## Homo sapiens A0A5C2FUV7 IGL c659_light_IGKV3-20_IGKJ4

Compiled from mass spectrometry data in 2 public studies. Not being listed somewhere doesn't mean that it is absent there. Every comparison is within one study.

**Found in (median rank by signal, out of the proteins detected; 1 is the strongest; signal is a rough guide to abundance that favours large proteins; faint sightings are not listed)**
* thrombus	no. 1300 of 2300 (1 study)
* breast	no. 3000 of 7300 (1 study)

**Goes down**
* surgically resected breast tissue from patients with triple-negative breast cancer | triple-negative breast tumor vs matched adjacent non-tumor tissue | 4.4x (n=9)